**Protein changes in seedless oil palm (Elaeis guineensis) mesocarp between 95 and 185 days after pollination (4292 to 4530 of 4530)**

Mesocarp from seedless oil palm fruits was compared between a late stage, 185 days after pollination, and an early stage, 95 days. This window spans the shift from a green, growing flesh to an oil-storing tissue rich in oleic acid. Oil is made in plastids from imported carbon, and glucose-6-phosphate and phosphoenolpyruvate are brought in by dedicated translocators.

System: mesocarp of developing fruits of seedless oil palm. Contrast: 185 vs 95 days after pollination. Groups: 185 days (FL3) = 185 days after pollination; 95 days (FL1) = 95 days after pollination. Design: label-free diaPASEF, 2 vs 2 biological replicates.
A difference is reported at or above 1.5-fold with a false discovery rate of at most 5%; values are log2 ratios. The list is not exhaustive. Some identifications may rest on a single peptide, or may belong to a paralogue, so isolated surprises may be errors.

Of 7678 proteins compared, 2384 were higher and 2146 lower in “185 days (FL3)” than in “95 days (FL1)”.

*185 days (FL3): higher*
gene or accession,protein name,log2 ratio,same direction in
ncbi_105035540,XP_010909429.2 chloroplastic import inner membrane translocase subunit HP30-2-like,+0.7,2/2
ncbi_105040873,XP_010915915.1 ABC transporter E family member 2,+0.7,2/2
ncbi_105044856,XP_010921201.1 probable LRR receptor-like serine/threonine-protein kinase At1g06840 isoform X1,+0.7,2/2
ncbi_105051289,XP_010929943.1 geranylgeranyl transferase type-2 subunit alpha 1,+0.7,2/2
ncbi_105057913,XP_019710811.1 fasciclin-like arabinogalactan protein 17,+0.7,2/2
ncbi_105033885,XP_010907157.1 probable glycosyltransferase 2,+0.7,2/2
ncbi_105046362,XP_010923235.1 ATP-dependent RNA helicase-like protein DB10 isoform X1,+0.7,2/2
ncbi_105058727,XP_010940046.1 peroxisomal membrane protein PEX14 isoform X1,+0.7,2/2
ncbi_105049253,XP_010927142.1 uncharacterized protein LOC105049253 isoform X1,+0.7,2/2
ncbi_105040502,XP_010915357.1 NADP-dependent malic enzyme isoform X1,+0.7,2/2
ncbi_105046429,XP_010923312.1 tRNA ligase 1 isoform X1,+0.7,2/2
ncbi_105046574,"XP_010923497.1 GDP-mannose 3,5-epimerase 2",+0.7,2/2
ncbi_105060907,XP_010943073.1 bZIP transcription factor 46 isoform X1,+0.7,2/2
ncbi_105059471,XP_010941071.1 GTP-binding protein YPTM2,+0.7,2/2
ncbi_105061301,XP_010943608.1 cysteine proteinase 1,+0.7,2/2
ncbi_105035556,XP_010909449.1 heterogeneous nuclear ribonucleoprotein 1,+0.7,2/2
ncbi_105034650,XP_010908182.1 ribonuclease TUDOR 1 isoform X1,+0.7,2/2
ncbi_105048677,XP_010926371.1 leucine-rich repeat extensin-like protein 4,+0.7,2/2
ncbi_105043329,XP_010919137.1 uncharacterized protein LOC105043329 isoform X1,+0.7,2/2
ncbi_105032501,"XP_010905259.1 3-oxo-Delta(4,5)-steroid 5-beta-reductase isoform X1",+0.7,2/2
ncbi_105051085,XP_010929675.1 alpha-mannosidase At3g26720,+0.7,2/2
ncbi_105054031,XP_010933708.1 beta-ureidopropionase isoform X1,+0.7,2/2
ncbi_105034182,XP_010907535.1 DNA-binding protein SMUBP-2 isoform X1,+0.6,2/2
ncbi_105061388,XP_010943714.1 flagellar radial spoke protein 5,+0.6,2/2
ncbi_105044618,XP_010920872.1 dnaJ protein P58IPK homolog B,+0.6,2/2
ncbi_105042882,XP_010918543.1 tripeptidyl-peptidase 2,+0.6,2/2
ncbi_105045464,"XP_010922054.1 hydroxymethylglutaryl-CoA lyase, mitochondrial isoform X1",+0.6,2/2
ncbi_105052537,XP_010931677.1 mediator of RNA polymerase II transcription subunit 28,+0.6,2/2
ncbi_105054629,XP_010934495.1 uncharacterized protein LOC105054629,+0.6,2/2
ncbi_105047295,XP_010924467.1 AP-4 complex subunit sigma isoform X1,+0.6,2/2
ncbi_105042209,XP_010917633.1 uncharacterized protein LOC105042209,+0.6,2/2
ncbi_105039263,XP_010913657.1 uncharacterized protein LOC105039263,+0.6,2/2
ncbi_105044965,XP_010921387.1 nitrogen regulatory protein P-II homolog isoform X1,+0.6,2/2
ncbi_105058068,"XP_010939149.1 biotin carboxyl carrier protein of acetyl-CoA carboxylase, chloroplastic isoform X1",+0.6,2/2
ncbi_105045990,XP_029120581.1 vacuolar-sorting receptor 1 isoform X1,+0.6,2/2
ncbi_105040293,XP_010915065.1 uncharacterized protein LOC105040293,+0.6,2/2
ncbi_105040210,XP_010914940.1 serine-threonine kinase receptor-associated protein,+0.6,2/2
ncbi_105040121,XP_010914811.1 mitochondrial-processing peptidase subunit alpha,+0.6,2/2
ncbi_105054868,XP_010934798.1 cleavage and polyadenylation specificity factor subunit 2,+0.6,2/2
ncbi_105053830,XP_010933436.1 binding partner of ACD11 1,+0.6,2/2
ncbi_105061006,XP_010943217.1 gallate 1-beta-glucosyltransferase,+0.6,2/2
ncbi_105057579,XP_010938526.1 alpha-N-acetylglucosaminidase,+0.6,2/2
ncbi_105041688,XP_010916983.1 developmentally-regulated G-protein 3,+0.6,2/2
ncbi_105047852,XP_010925262.1 serine-threonine kinase receptor-associated protein,+0.6,2/2
ncbi_105038367,XP_010912458.1 probable serine/threonine-protein kinase At1g01540,+0.6,2/2
ncbi_105039723,XP_010914289.1 vacuolar-sorting receptor 6,+0.6,2/2
ncbi_105041750,XP_010917066.1 soluble inorganic pyrophosphatase 1 isoform X1,+0.6,2/2
ncbi_105057589,XP_010938539.1 T-complex protein 1 subunit epsilon,+0.6,2/2
ncbi_105053270,XP_010932679.1 T-complex protein 1 subunit theta,+0.6,2/2
ncbi_105045842,"XP_010922566.1 internal alternative NAD(P)H-ubiquinone oxidoreductase A2, mitochondrial",+0.6,2/2
ncbi_105048970,XP_029121540.1 uncharacterized protein LOC105048970 isoform X1,+0.6,2/2
ncbi_105053474,XP_010932961.1 mannose/glucose-specific lectin isoform X1,+0.6,2/2
ncbi_105043320,XP_010919128.1 CAAX prenyl protease 1 homolog,+0.6,2/2
ncbi_105044174,XP_010920288.1 LOW QUALITY PROTEIN: DNA-directed RNA polymerase II subunit RPB2,+0.6,2/2
ncbi_105044854,XP_010921198.1 V-type proton ATPase subunit E,+0.6,2/2
ncbi_105037680,XP_010911620.1 isoflavone reductase-like protein,+0.6,2/2
ncbi_105039715,XP_010914283.1 uncharacterized protein LOC105039715 isoform X1,+0.6,2/2
ncbi_105061185,XP_010943459.1 altered inheritance rate of mitochondria protein 25 isoform X1,+0.6,2/2
ncbi_105039074,"XP_010913366.1 ubiquitin-like domain-containing protein CIP73, partial",+0.6,2/2
ncbi_105038488,"XP_010912602.1 carboxyvinyl-carboxyphosphonate phosphorylmutase, chloroplastic",+0.6,2/2
ncbi_105055409,XP_010935511.1 delta(24)-sterol reductase,+0.6,2/2
ncbi_105040617,"XP_010915516.1 dol-P-Man:Man(6)GlcNAc(2)-PP-Dol alpha-1,2-mannosyltransferase",+0.6,2/2
ncbi_105056098,"XP_010936480.1 phosphoserine phosphatase, chloroplastic isoform X1",+0.6,2/2
ncbi_105043622,XP_010919535.1 callose synthase 12,+0.6,2/2
ncbi_105050474,"XP_010928809.1 citrate synthase, mitochondrial",+0.6,2/2
ncbi_105056401,XP_010936892.1 uncharacterized protein LOC105056401,+0.6,2/2
ncbi_105043829,XP_010919847.1 eukaryotic translation initiation factor 3 subunit B,+0.6,2/2
ncbi_105056999,XP_010937716.1 protein-tyrosine-phosphatase MKP1,+0.6,2/2
ncbi_105044233,XP_019705281.1 coatomer subunit zeta-2,+0.6,2/2
ncbi_105034340,XP_010907764.1 serine/threonine protein phosphatase 2A 57 kDa regulatory subunit B' theta isoform isoform X1,+0.6,2/2
ncbi_105036968,XP_010910989.2 ubiquitin-like domain-containing CTD phosphatase,+0.6,2/2
ncbi_105060527,XP_010942586.1 uncharacterized protein LOC105060527,+0.6,2/2
ncbi_105052961,XP_010932248.1 isocitrate dehydrogenase,+0.6,2/2
ncbi_105051556,XP_010930359.1 GDSL esterase/lipase At3g26430,+0.6,2/2
ncbi_105035375,XP_010909225.1 5-methyltetrahydropteroyltriglutamate--homocysteine methyltransferase 1,+0.6,2/2
ncbi_105047027,XP_010924106.1 U5 small nuclear ribonucleoprotein 40 kDa protein,+0.6,2/2
ncbi_105047582,XP_010924866.1 isocitrate dehydrogenase,+0.6,2/2
ncbi_105051805,XP_010930718.1 E3 ubiquitin-protein ligase RGLG3,+0.6,2/2
ncbi_105044205,XP_010920326.1 DExH-box ATP-dependent RNA helicase DExH1 isoform X1,+0.6,2/2
ncbi_105034969,"XP_010908635.1 pyruvate dehydrogenase E1 component subunit beta-1, mitochondrial",+0.6,2/2
ncbi_105044052,XP_019705614.1 alpha-mannosidase isoform X1,+0.6,2/2
ncbi_105055360,XP_019703972.1 uncharacterized protein LOC105055360 isoform X1,+0.6,2/2
ncbi_105045480,"XP_010922078.1 pentatricopeptide repeat-containing protein At1g80270, mitochondrial isoform X1",+0.6,2/2
ncbi_105032464,XP_010905219.1 protein AUXIN RESPONSE 4 isoform X1,+0.6,2/2
ncbi_105058157,XP_010939294.1 AP-3 complex subunit sigma,+0.6,2/2
ncbi_105032603,XP_010905389.1 universal stress protein PHOS32,+0.6,2/2
ncbi_105058066,XP_010939147.1 40S ribosomal protein S19-2,+0.6,2/2
ncbi_105034674,XP_010908216.1 signal recognition particle subunit SRP68,+0.6,2/2
ncbi_105053479,XP_010932965.1 protein STRICTOSIDINE SYNTHASE-LIKE 3,+0.6,2/2
ncbi_105046753,XP_010923749.1 uncharacterized protein At4g15545 isoform X1,+0.6,2/2
ncbi_105043680,XP_010919635.1 E3 ubiquitin-protein ligase BRE1-like 1,+0.6,2/2
ncbi_105054405,XP_010934233.1 probable aldehyde dehydrogenase isoform X1,+0.6,2/2
ncbi_105035764,XP_010909760.1 probable pyridoxal 5'-phosphate synthase subunit PDX1.1,+0.6,2/2
ncbi_105034923,XP_010908559.2 uncharacterized acetyltransferase At3g50280,+0.6,2/2
ncbi_105059607,XP_019711061.1 seipin-2,+0.6,2/2
ncbi_105055443,XP_010935556.1 E3 ubiquitin-protein ligase RING1-like,+0.6,2/2
ncbi_105055020,XP_010935011.1 callose synthase 10,+0.6,2/2
ncbi_105040914,XP_010915965.1 exportin-2,+0.6,2/2
ncbi_105050624,"XP_010929014.1 sufE-like protein 1, chloroplastic/mitochondrial",+0.6,2/2
ncbi_105042333,"XP_010917797.1 sushi, nidogen and EGF-like domain-containing protein 1",+0.6,2/2
ncbi_105042892,XP_010918556.1 FT-interacting protein 3,+0.6,2/2
ncbi_105059366,"XP_010940942.1 phenylalanine--tRNA ligase alpha subunit, cytoplasmic",+0.6,2/2
ncbi_105057003,"XP_010937725.1 protein SLOW GREEN 1, chloroplastic-like",+0.6,2/2
ncbi_105033764,XP_010906977.1 uncharacterized protein LOC105033764,+0.6,2/2
ncbi_105033970,XP_010907269.1 phospholipase D alpha 1,+0.6,2/2
ncbi_105051878,XP_029122458.1 vacuolar protein sorting-associated protein 20 homolog 2,+0.6,2/2
ncbi_105050669,"XP_010929082.1 uncharacterized protein At1g32220, chloroplastic",+0.6,2/2
ncbi_105031966,XP_010904575.1 uncharacterized protein LOC105031966,+0.6,2/2
ncbi_105058786,XP_019710667.1 LOW QUALITY PROTEIN: uncharacterized protein LOC105058786,+0.6,2/2
ncbi_105051597,XP_010930429.1 uncharacterized protein LOC105051597,+0.6,2/2
ncbi_105055740,XP_010936000.1 transcriptional corepressor LEUNIG_HOMOLOG isoform X1,+0.6,2/2
ncbi_105046448,XP_010923340.1 DEAD-box ATP-dependent RNA helicase 37,+0.6,2/2
ncbi_105058434,XP_010939673.1 serine/threonine-protein phosphatase 2A activator isoform X2,+0.6,2/2
ncbi_105054173,XP_010933921.1 fasciclin-like arabinogalactan protein 8,+0.6,2/2
ncbi_105034683,"XP_010908223.1 pyruvate kinase 1, cytosolic isoform X1",+0.6,2/2
ncbi_105047615,XP_010924915.1 transcription factor bHLH13-like,+0.6,2/2
ncbi_105054181,"XP_010933932.1 4-hydroxy-tetrahydrodipicolinate synthase, chloroplastic isoform X1",+0.6,2/2
ncbi_109504893,"XP_029116794.1 cell division topological specificity factor homolog, chloroplastic isoform X1",+0.6,2/2
ncbi_105057515,XP_010938454.1 sucrose nonfermenting 4-like protein,+0.6,2/2
ncbi_105034860,"XP_010908477.1 probable glucan 1,3-alpha-glucosidase",+0.6,2/2
ncbi_105060841,XP_010942994.1 syntaxin-22,+0.6,2/2
ncbi_105043305,XP_010919104.1 receptor-like protein kinase HERK 1,+0.6,2/2
ncbi_105048526,XP_010926151.1 microsomal glutathione S-transferase 3,+0.6,2/2
ncbi_105060055,XP_010941943.1 uncharacterized protein LOC105060055,+0.6,2/2
ncbi_105057043,XP_010937786.2 putative clathrin assembly protein At2g25430,+0.6,2/2
ncbi_105050809,XP_010929278.1 plasma membrane ATPase,+0.6,2/2

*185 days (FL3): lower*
gene or accession,name,log2 ratio,same direction in
ncbi_105054073,XP_010933772.1 trihelix transcription factor GTL1 isoform X1,-0.6,2/2
ncbi_105039305,XP_010913715.1 putative peptidyl-tRNA hydrolase PTRHD1,-0.6,2/2
ncbi_105033880,XP_010907148.1 copper transport protein ATX1 isoform X1,-0.6,2/2
ncbi_105046811,XP_010923835.1 uncharacterized protein LOC105046811,-0.6,2/2
ncbi_105043338,XP_019705610.1 ubiquitin fusion degradation protein 1 homolog,-0.6,2/2
ncbi_105040119,XP_010914803.1 pectin acetylesterase 10 isoform X1,-0.6,2/2
ncbi_105033247,XP_010906269.1 subtilisin-like protease SBT1.7,-0.6,2/2
ncbi_105034218,XP_010907570.1 lysine--tRNA ligase isoform X1,-0.6,2/2
ncbi_105035882,XP_010909899.1 LOW QUALITY PROTEIN: atrophin-1,-0.6,2/2
ncbi_105057951,XP_010938988.1 40S ribosomal protein S3a,-0.6,2/2
ncbi_105047061,XP_019706671.1 uncharacterized protein LOC105047061,-0.6,2/2
ncbi_105053847,XP_010933466.1 uncharacterized protein LOC105053847,-0.6,2/2
ncbi_105037984,XP_010911937.1 PTI1-like tyrosine-protein kinase At3g15890,-0.6,2/2
ncbi_105053448,XP_019708999.1 THO complex subunit 4D isoform X1,-0.6,2/2
ncbi_105057138,XP_010937921.1 ubiquitin-activating enzyme E1 1 isoform X1,-0.6,2/2
ncbi_105060835,XP_010942989.1 uncharacterized protein LOC105060835 isoform X1,-0.6,2/2
ncbi_105049293,XP_010927201.1 splicing factor 3B subunit 1,-0.6,2/2
ncbi_105036173,XP_010910237.1 serine carboxypeptidase II-3,-0.6,2/2
ncbi_105048995,XP_010926828.1 nuclear transport factor 2A isoform X1,-0.6,2/2
ncbi_105053596,XP_010933131.1 mediator of RNA polymerase II transcription subunit 36a,-0.6,2/2
ncbi_105047384,XP_010924600.1 multiprotein-bridging factor 1b,-0.6,2/2
ncbi_105033873,XP_010907139.1 R3H domain-containing protein 1 isoform X1,-0.6,2/2
ncbi_105060183,XP_010942095.1 uncharacterized protein LOC105060183,-0.6,2/2
ncbi_105047663,"XP_010924997.1 glyoxylate/succinic semialdehyde reductase 2, chloroplastic isoform X1",-0.6,2/2
ncbi_105042717,XP_010918317.1 nucleolin isoform X1,-0.6,2/2
ncbi_105045011,XP_010921464.1 uncharacterized protein LOC105045011,-0.6,2/2
ncbi_105060895,"XP_010943055.1 thioredoxin-like 4, chloroplastic isoform X1",-0.6,2/2
ncbi_105053889,"XP_010933526.1 methylmalonate-semialdehyde dehydrogenase [acylating], mitochondrial",-0.6,2/2
ncbi_105049801,XP_010927862.1 ras-related protein RABA2a,-0.6,2/2
ncbi_105044990,"XP_010921430.1 probable NADH dehydrogenase [ubiquinone] 1 alpha subcomplex subunit 5, mitochondrial",-0.6,2/2
ncbi_105047287,"XP_010924450.1 glucan endo-1,3-beta-glucosidase 13",-0.6,2/2
ncbi_105039266,XP_010913660.1 (DL)-glycerol-3-phosphatase 2,-0.6,2/2
ncbi_105050462,XP_010928789.1 RNA-binding protein 24-B,-0.6,2/2
ncbi_105059554,XP_010941184.1 60S ribosomal protein L9,-0.6,2/2
ncbi_105043482,"XP_010919345.1 heat shock 70 kDa protein, mitochondrial",-0.6,2/2
ncbi_105041102,XP_010916205.1 probable inactive receptor kinase At1g48480,-0.6,2/2
ncbi_105039148,XP_010913474.1 uncharacterized protein LOC105039148 isoform X1,-0.6,2/2
ncbi_105053453,XP_010932910.1 NADH dehydrogenase [ubiquinone] 1 alpha subcomplex subunit 6,-0.6,2/2
ncbi_105059551,XP_010941181.1 protein NTM1-like 9,-0.6,2/2
ncbi_105054078,"XP_019709302.1 heat shock 70 kDa protein, mitochondrial",-0.6,2/2
ncbi_105041236,XP_010916410.1 uncharacterized protein LOC105041236,-0.6,2/2
ncbi_105050720,XP_029122100.1 uncharacterized protein LOC105050720,-0.6,2/2
ncbi_105052418,"XP_010931519.1 54S ribosomal protein L24, mitochondrial",-0.6,2/2
ncbi_105059888,XP_010941685.1 40S ribosomal protein S11,-0.6,2/2
ncbi_105041834,XP_010917183.1 germin-like protein 8-14,-0.6,2/2
ncbi_105052284,XP_010931352.1 40S ribosomal protein S26-3,-0.6,2/2
ncbi_105057289,XP_010938162.1 S-adenosylmethionine synthase,-0.6,2/2
ncbi_105032648,XP_010905450.1 flowering locus K homology domain,-0.6,2/2
ncbi_105052629,XP_010931804.1 eukaryotic translation initiation factor 3 subunit A,-0.6,2/2
ncbi_105035701,"XP_010909655.1 nifU-like protein 4, mitochondrial",-0.6,2/2
ncbi_105032609,XP_010905395.1 elongin-C,-0.6,2/2
ncbi_105042628,XP_010918213.1 dehydrin DHN1,-0.6,2/2
ncbi_105033118,XP_010906083.1 protein transport protein SEC31,-0.6,2/2
ncbi_105034654,,-0.6,2/2
ncbi_105047986,XP_010925454.1 heterogeneous nuclear ribonucleoprotein 1,-0.6,2/2
ncbi_105034320,XP_010907731.1 chromatin remodeling protein EBS isoform X1,-0.6,2/2
ncbi_105053718,XP_029123034.1 heterogeneous nuclear ribonucleoprotein Q,-0.6,2/2
ncbi_105033615,XP_010906790.2 uncharacterized protein LOC105033615,-0.6,2/2
ncbi_105034395,"XP_010907839.1 50S ribosomal protein L6, chloroplastic",-0.6,2/2
ncbi_105053650,"XP_029123019.1 photosystem I reaction center subunit IV A, chloroplastic-like",-0.6,2/2
ncbi_105047029,XP_010924109.1 farnesyl pyrophosphate synthase 1 isoform X1,-0.6,2/2
ncbi_105044056,XP_010920140.1 DEAD-box ATP-dependent RNA helicase 28 isoform X1,-0.6,2/2
ncbi_105045483,"XP_010922080.1 phosphatidylinositol 3,4,5-trisphosphate 3-phosphatase and protein-tyrosine-phosphatase PTEN2A",-0.6,2/2
ncbi_105040932,XP_010915993.1 RNA-binding KH domain-containing protein RCF3,-0.6,2/2
ncbi_105051024,XP_010929587.1 uncharacterized protein LOC105051024,-0.6,2/2
ncbi_105052571,XP_010931723.1 probable prefoldin subunit 2,-0.6,2/2
ncbi_105047063,"XP_010924155.1 ATP synthase subunit beta, mitochondrial",-0.6,2/2
ncbi_105043117,XP_010918837.1 urease accessory protein G,-0.6,2/2
ncbi_105043795,XP_029120009.1 calcineurin B-like protein 1 isoform X1,-0.6,2/2
ncbi_105057564,XP_010938507.1 serine carboxypeptidase II-3 isoform X1,-0.6,2/2
ncbi_109505637,XP_019704769.1 uncharacterized protein LOC109505637,-0.6,2/2
ncbi_105034847,XP_010908458.1 uncharacterized protein LOC105034847,-0.6,2/2
ncbi_105054275,XP_010934069.1 FAM10 family protein At4g22670,-0.6,2/2
ncbi_105045708,XP_010922376.1 THO complex subunit 4A,-0.6,2/2
ncbi_105036202,XP_010910270.1 plant UBX domain-containing protein 2-like,-0.6,2/2
ncbi_105043852,XP_010919876.2 plant intracellular Ras-group-related LRR protein 5,-0.6,2/2
ncbi_105051286,XP_010929942.1 calcium-dependent protein kinase 2,-0.6,2/2
ncbi_105052078,"XP_010931083.1 2-Cys peroxiredoxin BAS1, chloroplastic",-0.6,2/2
ncbi_105051296,XP_010929954.1 peptide methionine sulfoxide reductase,-0.6,2/2
ncbi_105058813,XP_010940202.1 putative uncharacterized protein YDL057W isoform X1,-0.6,2/2
ncbi_105039793,XP_010914368.1 histone H2AX,-0.6,2/2
ncbi_105046810,XP_010923834.1 uncharacterized protein LOC105046810,-0.6,2/2
ncbi_105035311,XP_010909137.1 ribonuclease J isoform X1,-0.6,2/2
ncbi_105056800,XP_010937415.2 haloacid dehalogenase-like hydrolase domain-containing protein At4g39970,-0.6,2/2
ncbi_105055925,XP_010936259.2 7-methyl-GTP pyrophosphatase,-0.6,2/2
ncbi_105033555,XP_010906721.1 uncharacterized protein LOC105033555,-0.6,2/2
ncbi_105040620,XP_010915526.1 14-3-3-like protein D isoform X1,-0.6,2/2
ncbi_105044295,XP_010920429.1 exosome complex component RRP4 homolog,-0.6,2/2
ncbi_105051827,"XP_010930752.1 short-chain dehydrogenase TIC 32, chloroplastic isoform X1",-0.6,2/2
ncbi_105057162,XP_010937955.1 macrophage migration inhibitory factor homolog,-0.6,2/2
ncbi_105046078,XP_010922876.1 transcription factor Pur-alpha 1,-0.6,2/2
ncbi_105048953,XP_010926761.1 uncharacterized protein LOC105048953,-0.6,2/2
ncbi_105033617,XP_019702264.1 glycolipid transfer protein 1-like,-0.6,2/2
ncbi_105046005,XP_010922773.1 eukaryotic translation initiation factor 2 subunit beta,-0.6,2/2
ncbi_105045835,XP_010922562.1 beta-glucosidase 1-like,-0.6,2/2
ncbi_109506282,XP_019708411.1 mRNA-decapping enzyme-like protein,-0.6,2/2
ncbi_105060992,XP_010943201.1 sodium/proton antiporter 2,-0.6,2/2
ncbi_105052321,XP_010931395.1 V-type proton ATPase subunit E isoform X1,-0.6,2/2
ncbi_105040423,XP_010915235.1 histone deacetylase 2 isoform X1,-0.6,2/2
ncbi_105060456,XP_010942476.1 probable prefoldin subunit 5,-0.6,2/2
ncbi_105056420,XP_010936910.1 splicing factor U2af large subunit B isoform X1,-0.6,2/2
ncbi_105055502,XP_010935647.1 GPN-loop GTPase 3,-0.6,2/2
ncbi_105050515,XP_010928870.1 ER membrane protein complex subunit 3,-0.6,2/2
ncbi_105039370,XP_010913811.1 pre-mRNA-splicing factor ATP-dependent RNA helicase DEAH7 isoform X1,-0.6,2/2
ncbi_105058606,XP_010939881.1 oligouridylate-binding protein 1B isoform X1,-0.6,2/2
ncbi_105059409,XP_010940992.1 60S ribosomal protein L8,-0.6,2/2
ncbi_105060449,XP_010942467.1 SUMO-activating enzyme subunit 2 isoform X1,-0.6,2/2
ncbi_105054448,XP_010934253.1 heterogeneous nuclear ribonucleoprotein 1,-0.6,2/2
ncbi_105051749,XP_010930643.1 phosphatidylserine decarboxylase proenzyme 2,-0.6,2/2
ncbi_105045705,XP_010922375.1 RNA-binding KH domain-containing protein RCF3,-0.6,2/2
ncbi_105056377,XP_010936850.1 calmodulin isoform X1,-0.6,2/2
ncbi_105039461,"XP_010913916.1 outer envelope pore protein 16-3, chloroplastic/mitochondrial isoform X1",-0.6,2/2
ncbi_105056197,XP_019709959.1 N-acetyltransferase 9-like protein isoform X1,-0.6,2/2